## OSJNBb0004A17.4 protein (OSJNBb0004A17.4) in Oryza sativa

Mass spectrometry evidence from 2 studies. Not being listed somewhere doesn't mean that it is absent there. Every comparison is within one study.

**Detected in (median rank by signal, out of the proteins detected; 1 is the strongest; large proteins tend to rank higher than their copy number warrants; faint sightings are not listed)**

shoot | rank 960 of 4300 (1 study)
shoot (Oryza sativa with Rhizoctonia solani) | rank 1000 of 4300 (1 study)
seedling | rank 1000 of 4200 (1 study)